Cytoplasmic dynein 1 light intermediate chain 2 (Dync1li2) in Rattus norvegicus

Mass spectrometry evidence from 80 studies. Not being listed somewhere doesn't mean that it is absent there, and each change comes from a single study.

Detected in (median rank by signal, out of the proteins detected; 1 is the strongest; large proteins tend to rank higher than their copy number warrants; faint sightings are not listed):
• spermatocytes: #420 of 4300 (1 study)
• spermatids: #460 of 4200 (1 study)
• cerebellar white matter: #510 of 4900 (1 study)
• neurointermediate lobe of pituitary: #640 of 7400 (2 studies, 580 to 700)
• trigeminal ganglion: #620 of 4800 (1 study)
• cerebellum molecular layer: #650 of 5100 (1 study)
• cultured neuronal cells: #900 of 6300 (1 study)
• cardiac fibroblasts: #600 of 2800 (1 study)
• bone marrow mesenchymal stromal cells: #1100 of 7300 (1 study)
• Sertoli cells: #830 of 4400 (1 study)
• medial prefrontal cortex: #870 of 4500 (1 study)
• spinal cord: #1000 of 5500 (4 studies, 660 to 1900)
• oligodendrocyte precursor cells: #810 of 3400 (1 study)
• cortical neurons: #800 of 3300 (2 studies, 570 to 1000)
• medial amygdala: #1000 of 4500 (1 study)
• INS-1E cells: #1500 of 10000 (1 study)
• primitive heart tube: #1300 of 7100 (1 study)
• heart primordium: #1300 of 7200 (1 study)
• lung: #1100 of 5100 (3 studies, 950 to 1400)
• hippocampus: #1100 of 4400 (9 studies, middle half 950 to 1300)
• frontal cortex: #1200 of 5800 (2 studies, 820 to 1700)
• cardiomyocytes: #920 of 3000 (3 studies, 840 to 1200)
• PC12 cells: #1000 of 3600 (3 studies, 340 to 1000)
• brain: #970 of 3200 (9 studies, middle half 970 to 1000)
• neocortex: #1000 of 3300 (1 study)
• lateral septum: #1200 of 3800 (1 study)
• glomerulus: #1500 of 6200 (1 study)
• NR8383 cells: #1500 of 6000 (1 study)
• left atrium: #1400 of 5600 (1 study)
• spinal dorsal horn: #820 of 1700 (1 study)
• right ventricle: #1500 of 5300 (1 study)
• testis: #1100 of 3000 (4 studies, 920 to 1200)
• left ventricle: #1500 of 5400 (1 study)
• right atrium: #1500 of 5700 (1 study)
• INS-1 cells: #1700 of 5000 (1 study)
• cardiomyocyte-neuron co-culture: #1200 of 2500 (1 study)
• prostate: #1500 of 3900 (1 study)
• nucleus accumbens: #1900 of 5900 (2 studies, 1600 to 2200)
• submandibular gland: #1700 of 4700 (1 study)
• astrocytes: #1500 of 3700 (1 study)
• INS-1 832/13 cells: #1500 of 3200 (1 study)
• kidney tubules: #2100 of 5900 (1 study)
• spleen: #1400 of 2600 (1 study)
• kidney: #2200 of 6200 (4 studies, 1700 to 2800)
• heart: #1800 of 4500 (6 studies, 1100 to 2600)
• R28 cells: #1800 of 4200 (1 study)
• heart ventricle: #1300 of 2100 (1 study)
• atrial cardiomyocytes: #1900 of 4400 (1 study)
• heart left ventricle: #1700 of 3300 (3 studies, 1700 to 1800)
• liver: #1900 of 3800 (6 studies, 1500 to 3100)

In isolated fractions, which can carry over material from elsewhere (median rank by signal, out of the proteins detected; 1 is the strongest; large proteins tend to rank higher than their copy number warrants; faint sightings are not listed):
• spermatids, manchette: #240 of 1700 (1 study)
• brain, synaptic vesicles: #520 of 3200 (1 study)
• INS-1E cells, cytoplasm: #820 of 6800 (1 study)
• frontal cortex, synaptosomes: #880 of 6700 (1 study)
• PC12 cells, culture medium: #510 of 1900 (1 study)
• INS-1E cells, nucleus: #1300 of 9300 (1 study)
• L6 myoblasts, membranes: #1200 of 6200 (1 study)
• hippocampus, synaptoneurosomes: #1000 of 3800 (1 study)
• INS-1E cells, membranes: #2700 of 9300 (1 study)

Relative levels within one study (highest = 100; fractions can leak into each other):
• brain 100, testis 69, lung 55, heart 37, down to liver 15
• testis 100, lung 80, skeletal muscle 36, kidney 30
• fractions of INS-1E cells: cytoplasm 100, nucleus 58, whole 34, membranes 14

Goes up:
• angiotumoroids of primary rat breast tumor cells co-cultured with adipose-derived microvascular fragments in low-attachment culture vs spheroids of primary rat breast tumor cells grown in low-attachment culture | angiotumoroid (tumor cells plus microvascular fragments) vs tumor cell spheroid | 1.7x (n=4)
• rat PC12 cells (total cell lysate) | ATG5 knockout vs wild type | 1.6x (n=3)

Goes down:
• rat RCS chondrosarcoma cells | Torin1 vs untreated, Fam134a knockout | 1.6x (n=4)

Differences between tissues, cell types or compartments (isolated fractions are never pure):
• Rattus norvegicus | brain vs liver | 3.4x higher (n=3)
• Rattus norvegicus | C6 glioma cells vs astrocytes | quantified only in Astrocytes alone (n=11)
• Rattus norvegicus | cardiac fibroblasts vs cardiomyocytes | 1.7x higher (n=3)
• femoral bone tissue of rats | defect callus with scaffold vs contralateral bone, non-diabetic rats, 21 days | 1.4x higher (n=4)
• femoral bone tissue of rats | defect callus with scaffold vs contralateral bone, diabetic rats, 21 days | 1.3x higher (n=4)
• Rattus norvegicus INS-1E cells | cytoplasm vs total lysate | 2.1x higher (n=3)
• Rattus norvegicus INS-1E cells | membrane fraction vs total lysate | 2.9x lower (n=3)
• Rattus norvegicus INS-1E cells | nucleus vs total lysate | 1.6x higher (n=3)
• Rattus norvegicus | kidney vs lung | 2.8x lower (n=8, technical repeats)
• Rattus norvegicus | liver vs brain | 6.6x lower (n=8, technical repeats)
• Rattus norvegicus | lung vs kidney | 2.5x higher (n=4)
• Rattus norvegicus | testis vs liver, both fresh frozen | 4.2x higher (n=4)
• Rattus norvegicus | testis vs kidney | 3.4x higher (n=4)

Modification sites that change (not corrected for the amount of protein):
• S377 phosphorylation (Q62698): differentiated rat L6 myotubes | DNP vs untreated | 3.1x lower (n=4)
• S429 phosphorylation (Q62698): differentiated rat L6 myotubes | hyperosmotic stress vs untreated | 2.2x higher (n=3)
• S432 phosphorylation (Q62698): differentiated rat L6 myotubes | aripiprazole vs untreated | 2.2x lower (n=4)
• S432 phosphorylation (Q62698): differentiated rat L6 myotubes | hyperosmotic stress vs untreated | 3.3x higher (n=3)